MARK1, Serine/threonine-protein kinase MARK1, Homo sapiens

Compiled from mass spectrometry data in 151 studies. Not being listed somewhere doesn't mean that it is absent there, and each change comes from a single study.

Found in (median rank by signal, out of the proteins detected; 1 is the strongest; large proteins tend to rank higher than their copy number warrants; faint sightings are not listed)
  iPSC-derived dopaminergic neurons  no. 650 of 8800 (1 study)
  prefrontal cortex  no. 940 of 8500 (1 study)
  iPSC-derived cortical neurons  no. 920 of 4600 (1 study)
  hippocampal graft (Homo sapiens with Mus musculus)  no. 1400 of 7600 (1 study)
  urothelial cells  no. 1900 of 7500 (1 study)
  urothelial cells (Homo sapiens with BK polyomavirus)  no. 1900 of 7500 (1 study)
  induced neurons  no. 2000 of 7600 (3 studies, 440 to 2900)
  iPSC-derived neural cells  no. 2100 of 8300 (1 study)
  perirhinal cortex  no. 1600 of 4900 (1 study)
  white matter  no. 2000 of 6900 (1 study)
  blastocyst  no. 2000 of 5800 (1 study)
  cortical plate  no. 1300 of 2600 (1 study)
  substantia nigra  no. 1900 of 5000 (2 studies)
  temporal cortex  no. 1900 of 4800 (2 studies, 1500 to 2300)
  IMR-32 cells  no. 1500 of 3200 (1 study)
  entorhinal cortex  no. 1900 of 4800 (1 study)
  MAST109 cells  no. 2700 of 8700 (1 study)
  KCNR cells  no. 2700 of 8700 (1 study)
  hippocampus  no. 1900 of 4200 (3 studies, 1800 to 1900)
  D283 Med cells  no. 2800 of 9600 (1 study)
  pancreatic cancer cells  no. 1900 of 4000 (1 study)
  BT-549 cells  no. 2600 of 7500 (1 study)
  brain  no. 2000 of 4300 (4 studies, 1800 to 2400)
  midbrain organoids  no. 2400 of 6300 (1 study)
  CA1 region of hippocampus  no. 2300 of 5300 (1 study)
  ventricular zone  no. 1600 of 2600 (1 study)
  cerebral cortex  no. 2400 of 5500 (5 studies, 1600 to 3000)
  fibroblasts  no. 2700 of 6800 (1 study)
  iPSC-derived neuronal cells  no. 3000 of 7600 (1 study)
  Mast97 cells  no. 3200 of 8700 (1 study)
  temporal lobe  no. 2100 of 3800 (1 study)
  frontal cortex  no. 2300 of 4100 (3 studies, 2300 to 3300)
  iPSC-derived neurons  no. 3000 of 6600 (5 studies, 1500 to 3300)
  occipital cortex  no. 2300 of 3800 (1 study)
  parietal cortex  no. 2300 of 3700 (1 study)
  K029A cells  no. 3000 of 6300 (1 study)
  cortical organoids  no. 2700 of 4900 (4 studies, 1100 to 3400)
  sensorimotor cortex  no. 2200 of 3200 (1 study)
  middle temporal gyrus  no. 2200 of 3200 (1 study)
  SH-SY5Y cells  no. 3800 of 9400 (5 studies, 3100 to 5100)
  neuroblastoma cells  no. 2400 of 3800 (1 study)
  NB1 cells  no. 3600 of 8300 (2 studies, 2500 to 4700)
  MDA-MB-468 cells  no. 4100 of 11000 (1 study)
  SK-N-BE(2) cells  no. 3100 of 6000 (1 study)
  brainstem  no. 2500 of 4000 (1 study)
  SEM cells  no. 3600 of 8100 (1 study)
  bronchial epithelial cells  no. 3000 of 5500 (1 study)
  iPSC-derived midbrain dopaminergic neurons  no. 3300 of 6800 (2 studies, 2700 to 3900)
  brain organoids (Homo sapiens with Oropouche virus)  no. 3000 of 5200 (1 study)
  fibroblasts (Homo sapiens with Human betaherpesvirus 5)  no. 3500 of 6900 (1 study)
  COR-L24 cells  no. 3900 of 8500 (1 study)
  renal proximal tubular epithelial cells  no. 3700 of 7500 (1 study)
  cerebral organoids  no. 3700 of 7500 (3 studies, 3100 to 4400)
  bronchial epithelial cells (Homo sapiens with Severe acute respiratory syndrome-related coronavirus)  no. 3200 of 5400 (1 study)
  bronchial epithelial cells (Homo sapiens with Severe acute respiratory syndrome coronavirus 2)  no. 3200 of 5400 (1 study)
  fibroblasts (Homo sapiens with human cytomegalovirus)  no. 3600 of 6600 (1 study)
  HFFF-TERT fibroblasts (Homo sapiens with Human betaherpesvirus 5)  no. 3700 of 7000 (2 studies, 2900 to 4500)
  HEK293T cells  no. 3700 of 7100 (11 studies, middle half 3100 to 4300)
  renal proximal tubular epithelial cells (Homo sapiens with BK polyomavirus)  no. 3900 of 7500 (1 study)
  U2OS cells  no. 4100 of 8300 (2 studies, 3100 to 5100)
  HAP1 cells  no. 4200 of 8600 (3 studies, 4000 to 4600)
  cardiac organoids  no. 3800 of 6600 (1 study)
  embryonic stem cells  no. 4600 of 9300 (2 studies, 3500 to 5700)
  HaCaT cells (Homo sapiens with Human alphaherpesvirus 1)  no. 3600 of 5800 (1 study)
  interventricular septum  no. 3600 of 5400 (1 study)
  Ishikawa cells  no. 4000 of 6800 (1 study)
  medulloblastoma  no. 4500 of 8200 (1 study)
  induced pluripotent stem cells  no. 4700 of 8800 (4 studies, 3400 to 6100)
  medulloblastoma tumor  no. 4500 of 8300 (1 study)
  HFFF-TERT fibroblasts (Homo sapiens with human cytomegalovirus)  no. 4300 of 7300 (1 study)
  HEK293 cells  no. 4300 of 7200 (12 studies, middle half 3500 to 4500)
  testis  no. 3800 of 5700 (1 study)
  embryoid bodies  no. 4900 of 9500 (1 study)
  HaCaT cells  no. 4500 of 7700 (2 studies, 3500 to 5400)
  neurons  no. 3900 of 5800 (1 study)
  SK-MEL-28 cells  no. 5300 of 11000 (1 study)
  1321N1 cells  no. 5400 of 11000 (1 study)
  LS180 cells  no. 5500 of 11000 (1 study)
  heart left ventricle  no. 4400 of 6800 (2 studies, 3700 to 5100)
  HCT116 cells  no. 4800 of 7800 (2 studies, 3200 to 6400)
  RC-K8 cells  no. 4800 of 7800 (1 study)
  skin organoid epidermis  no. 4600 of 7100 (1 study)
  Flp-In T-REx 293 cells  no. 4900 of 8300 (1 study)
  SU.86.86 cells  no. 4900 of 7900 (1 study)
  HT-1080 cells  no. 5000 of 8200 (1 study)
  QBI-293 cells  no. 4800 of 7000 (1 study)
  KYSE-270 cells  no. 5200 of 8300 (1 study)
  GSC456 glioblastoma stem cells  no. 4800 of 7000 (1 study)
  NCI-H660 cells  no. 5700 of 9500 (1 study)
  HEK293 Flp-In cells  no. 5500 of 8400 (1 study)
  TT cells  no. 5600 of 8100 (1 study)
  iPSC-derived cardiomyocytes  no. 5800 of 8500 (2 studies, 4000 to 7700)
  T-REx-293 cells  no. 6000 of 8900 (1 study)
  Merkel cell carcinoma xenograft tumor (Homo sapiens with Mus musculus)  no. 6900 of 11000 (1 study)

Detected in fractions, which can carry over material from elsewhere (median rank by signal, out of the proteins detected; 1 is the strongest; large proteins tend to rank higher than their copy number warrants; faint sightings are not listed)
  angular gyrus, sarkosyl-insoluble fraction  no. 1200 of 7500 (1 study)
  cerebral cortex, synaptoneurosomes  no. 1100 of 5400 (1 study)

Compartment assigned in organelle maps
  nucleus (UniProt gives cell membrane and cytoplasm)  U2OS cells
  cytosol  NCI-H2009 cells

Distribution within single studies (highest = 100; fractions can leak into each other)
  HCC1187 cells 100, HCC1569 cells 42, BT-549 cells 36, LCC2 cells 22, down to MCF7 cells 15
  HCC1419 cells 100, SUM149PT cells 53, T47D cells 42, BT-20 cells 40, down to CAL-51 cells 26
  NALM-16 cells 100, A3 cells 93, RCH-ACV cells 73, SEM cells 68, down to COG-LL-332h cells 13
  COR-L24 cells 100, SU.86.86 cells 46, KYSE-270 cells 39, TT cells 30

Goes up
  cortical organoids (IDMA medium) vs undifferentiated iPSCs [10-week cortical organoids differentiated from human induced pluripotent stem cells vs human induced pluripotent stem cells (UCLiOO017-A-1 line)]: 6.2x (n=3)
  cortical organoids (BrainPhys medium) vs undifferentiated iPSCs [10-week cortical organoids differentiated from human induced pluripotent stem cells vs human induced pluripotent stem cells (UCLiOO017-A-1 line)]: 4.6x (n=3)
  14 days of differentiation (PBS) vs undifferentiated [human neural stem cells differentiated in culture for 14 days vs human neural stem cells in culture]: 2.2x (n=3)
  BRG1 knockout after 8 months vs early time point [human HCT116 colorectal cancer cells]: 1.7x (n=2)
  Ngn2-induced neurons (18 days) vs hiPSCs [human hiPSC-derived Ngn2-induced neurons vs human hiPSCs]: 6.6x (n=2)
  day 6 vs day 0 of neuronal differentiation [H9 human embryonic stem cells differentiating into induced neurons by NGN2 induction]: 1.3x (n=2)
  day 8 vs day 0 of neuronal differentiation [H9 human embryonic stem cells differentiating into induced neurons by NGN2 induction]: 1.4x (n=2)
  day 10 vs day 0 of neuronal differentiation [H9 human embryonic stem cells differentiating into induced neurons by NGN2 induction]: 1.7x (n=2)
  day 12 vs day 0 of neuronal differentiation [H9 human embryonic stem cells differentiating into induced neurons by NGN2 induction]: 1.9x (n=2)
  ATG12 knockout vs wild type [day-12 induced neurons derived from human H9 embryonic stem cells]: 1.3x (n=3)
  9 days of differentiation vs undifferentiated iPSCs [human iPSC-derived NGN2-induced glial-free excitatory neurons (igNeurons) differentiated from iPSCs]: 5x (n=3)
  day 15 vs day 9 of differentiation [human iPSC-derived NGN2-induced glial-free excitatory neurons (igNeurons) differentiated from iPSCs]: 1.6x (n=3)
  day 40 neurons vs undifferentiated iPSCs [human iPSC-derived NGN2-induced glial-free excitatory neurons (igNeurons) differentiated from iPSCs]: 16x (n=3)
  day 7 of neuronal induction vs undifferentiated iPSCs [human iPSC-derived cells carrying doxycycline-inducible NGN2, cultured feeder-free]: 4.8x (n=3)
  day 14 of neuronal induction vs undifferentiated iPSCs [human iPSC-derived cells carrying doxycycline-inducible NGN2, cultured feeder-free]: 6.3x (n=3)
  iPSC 201B7 vs parental dermal fibroblasts [human induced pluripotent stem cells 201B7 vs human dermal fibroblasts HDF1388 in culture]: quantified only in iPSC (n=3)
  passage 0 vs day 17 of differentiation [human induced pluripotent stem cells differentiated into keratinocytes in culture]: 1.8x (n=5)
  day 3 of neuronal differentiation vs undifferentiated iPSCs [human KOLF2.1J iPSCs differentiated into neurons in culture]: 2.3x (n=5)
  day 7 of neuronal differentiation vs undifferentiated iPSCs [human KOLF2.1J iPSCs differentiated into neurons in culture]: 5.1x (n=5)
  day 10 of neuronal differentiation vs undifferentiated iPSCs [human KOLF2.1J iPSCs differentiated into neurons in culture]: 6.2x (n=5)
  day 14 of neuronal differentiation vs undifferentiated iPSCs [human KOLF2.1J iPSCs differentiated into neurons in culture]: 7.3x (n=5); this study has 2 more such comparisons
  day 5 vs day 0 of doxycycline-induced NGN3 differentiation [human NGN3-inducible iPSC-derived neurons (NGN3m line) differentiated in culture]: 3x (n=3)
  day 5 vs day 3 of doxycycline-induced NGN3 differentiation [human NGN3-inducible iPSC-derived neurons (NGN3m line) differentiated in culture]: 1.9x (n=3)
  day 15 of differentiation vs day 0, wild type [human LUHMES cells differentiated towards neurons in culture]: 2.9x (n=3)
  squamous cell carcinoma vs adenocarcinoma [early-stage non-small cell lung cancer tumours]: 1.9x (n=32)
  large cell neuroendocrine carcinoma vs adenocarcinoma [early-stage non-small cell lung cancer tumours]: 1.6x (n=10)
  PC3 prostate cancer cells vs benign RWPE-1 cells, both in MEM [human PC3 prostate cancer cells vs human RWPE-1 benign prostate epithelial cells]: 1.5x (n=3)
  FT671 vs DMSO, undifferentiated [human SH-SY5Y neuroblastoma cells]: 2x (n=3)
  day 90 vs day 60 [intact dorsal forebrain-enriched telencephalic organoids grown from human H9 embryonic stem cells]: 1.6x (n=3)

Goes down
  prototypic OROV BeAn infection vs mock [brain organoids derived from human induced pluripotent stem cells]: 1.6x (n=3)
  cerebral amyloid angiopathy vs non-demented controls (Braak 0-3) [frontal cortex tissue homogenates from human donors]: 1.5x (n=5)
  hypoxia (1% O2, 1 week) vs normoxia (21% O2) [human HEK293 wild-type cells]: 2x (n=3)
  NDUFS2 knockout vs wild type [human HEK293T cells]: 1.6x (n=3)
  MG132 vs DMSO in complete medium [human HEK293T cells]: 1.9x (n=4)
  ATP6V1E1 knockdown vs non-targeting control [lysosomes isolated by Lyso-IP from human K562 CRISPRi cells (total lysosomal extract)]: 2.1x (n=3)
  palbociclib (7 days) vs DMSO, in serum-containing medium [human MDA-MB-231 breast cancer cells]: 1.5x (n=2)
  KANSL2 overexpression vs empty-vector control [human NCI-H929 multiple myeloma cells]: 1.3x (n=4)
  reconditioning with whole blood vs decellularized [tissue-engineered human veins]: 1.5x (n=15)

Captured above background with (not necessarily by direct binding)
  anti-IGF2BP3 pull-down vs control IgG, DMSO vehicle [anti-IGF2BP3 or control IgG immunoprecipitates from human HCT116 cells]: 47x (n=3)
  anti-IGF2BP3 pull-down vs control IgG, tunicamycin [anti-IGF2BP3 or control IgG immunoprecipitates from human HCT116 cells]: 33x (n=3)
  anti-IGF2BP3 pull-down with RNase wash vs control IgG, DMSO vehicle [anti-IGF2BP3 or control IgG immunoprecipitates from human HCT116 cells]: 57x (n=3)
  EPHB6-BirA*-FLAG pull-down vs YFP-BirA*-FLAG control [streptavidin pull-downs from human Flp-In T-REx HEK293 cells expressing BirA* fusion proteins, treated with tetracycline and biotin]: 17x (n=3)
  EGFP-MAST1 truncation mast116 pull-down vs EGFP alone [GFP-Trap pull-downs from human HEK293 cells overexpressing EGFP-tagged constructs]: 11x (n=3)
  AMP-Rlig1 pull-down vs bead control, unstressed cells [pull-downs with recombinant AMP-Rlig1 from lysates of human HEK293 Rlig1-knockout cells vs pull-downs with beads alone from lysates of human HEK293 Rlig1-knockout cells]: quantified only in AMP-Rlig1 (n=3)
  K57A-Rlig1 pull-down vs bead control, unstressed cells [pull-downs with recombinant K57A-Rlig1 from lysates of human HEK293 Rlig1-knockout cells vs pull-downs with beads alone from lysates of human HEK293 Rlig1-knockout cells]: quantified only in K57A-Rlig1 (n=3)
  XO44 probe vs no probe [XO44 kinase-probe pull-downs from human HEK293T cells]: quantified only in probe only (n=2)
  EPHA2-BirA*-FLAG BioID vs YFP-BirA*-FLAG control [streptavidin pull-downs from human HEK293 T-REx cells expressing BirA*-FLAG fusions, induced with tetracycline and treated with biotin]: 11x (n=3)

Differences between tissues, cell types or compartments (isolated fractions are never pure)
  neurites vs somata, wild-type ZNF804A [Homo sapiens iPSC-derived cortical neurons]: 2.3x higher (n=5)

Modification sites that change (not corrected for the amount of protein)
  S403 phosphorylation (Q9P0L2): 10% serum (10 min) vs untreated [human DLD-1 cells]: 1.9x lower (n=4)
  S403 phosphorylation (Q9P0L2): 10% serum (10 min) vs untreated [human HaCaT cells]: 2.5x lower (n=4)
  S403 phosphorylation (Q9P0L2): 4 days vs 0 min of differentiation [human pluripotent stem cells differentiating into cerebral organoids]: 1.9x lower (n=4)
  S414 phosphorylation (Q9P0L2): Prostetin (250 nM, 1 h) vs DMSO, both stimulated with bFGF [human D425 medulloblastoma cells]: 1.3x lower (n=3)
  S414 phosphorylation (Q9P0L2): DYRK1A(WT)-SFB overexpression vs parental [human RPE-1 retinal pigment epithelial cells]: 1.9x lower (n=4)
  S414 phosphorylation (Q9P0L2): kinase-dead DYRK1A(K188R)-SFB vs wild-type DYRK1A-SFB overexpression [human RPE-1 retinal pigment epithelial cells]: 1.7x higher (n=4)
  S414 phosphorylation (Q9P0L2): 4 days vs 0 min of differentiation [human pluripotent stem cells differentiating into cerebral organoids]: 1.9x higher (n=4)
  S414 phosphorylation (Q9P0L2): 8 days vs 0 min of differentiation [human pluripotent stem cells differentiating into cerebral organoids]: 3.1x higher (n=4)
  S423 phosphorylation (Q9P0L2): 10% serum (10 min) vs untreated [human DLD-1 cells]: 2.3x higher (n=4)
  S423 phosphorylation (Q9P0L2): 10% serum (10 min) vs untreated [human HaCaT cells]: 4.6x higher (n=4)
  S423 phosphorylation (Q9P0L2): advanced heart failure vs non-failing control [left ventricle myocardium of adult humans]: 2x lower (n=8)
  S423 phosphorylation (Q9P0L2): 10% serum (10 min) vs untreated [human ML-1 cells]: 2.5x higher (n=4)
  S475 phosphorylation (Q9P0L2): 10% serum (10 min) vs untreated [human DLD-1 cells]: 2.2x lower (n=4)
  S475 phosphorylation (Q9P0L2): 10% serum (10 min) vs untreated [human HaCaT cells]: 18x lower (n=4)
  S475 phosphorylation (Q9P0L2): 10% serum (10 min) vs untreated [human ML-1 cells]: 4.2x lower (n=4)
  S49 phosphorylation (Q9P0L2): 10% serum (10 min) vs untreated [human DLD-1 cells]: 6.5x higher (n=4)
  S524 phosphorylation (Q9P0L2): 1Ins analog (10 nM, 15 min) vs unstimulated [human SH-SY5Y neuroblastoma cells, serum-starved for 4 h]: quantified only in 1Ins analog (n=6)
  S556 phosphorylation (Q9P0L2): 10% serum (10 min) vs untreated [human DLD-1 cells]: 3.5x higher (n=4)
  S556 phosphorylation (Q9P0L2): 10% serum (10 min) vs untreated [human ML-1 cells]: 3.7x higher (n=4)
  S588 phosphorylation (Q9P0L2): 10% serum (10 min) vs untreated [human HaCaT cells]: 22x lower (n=4)
  S588 phosphorylation (Q9P0L2): Salmonella infection (30 min) vs uninfected [human HCT116 cells]: 2.5x lower (n=3)
  S588 phosphorylation (Q9P0L2): Salmonella infection for 2 h vs 30 min [human HCT116 cells]: 2x higher (n=3)
  S590 phosphorylation (Q9P0L2): 10% serum (10 min) vs untreated [human ML-1 cells]: 4x lower (n=4)
  S612 phosphorylation (Q9P0L2): 8 days vs 0 min of differentiation [human pluripotent stem cells differentiating into cerebral organoids]: 1.6x higher (n=4)
  S666 phosphorylation (Q9P0L2): 8 days vs 0 min of differentiation [human pluripotent stem cells differentiating into cerebral organoids]: 2x higher (n=4)
  T215 phosphorylation (Q9P0L2): vvDD-IL2 vaccinia virus infection vs mock [human PANC-1 pancreatic carcinoma cells]: 2.5x lower (n=4)
  T215 phosphorylation (Q9P0L2): 1 day vs 0 min of differentiation [human pluripotent stem cells differentiating into cerebral organoids]: 2.4x lower (n=4)
  T215 phosphorylation (Q9P0L2): 4 days vs 0 min of differentiation [human pluripotent stem cells differentiating into cerebral organoids]: 3.2x lower (n=4)
  T215 phosphorylation (Q9P0L2): 8 days vs 0 min of differentiation [human pluripotent stem cells differentiating into cerebral organoids]: 2.2x lower (n=4)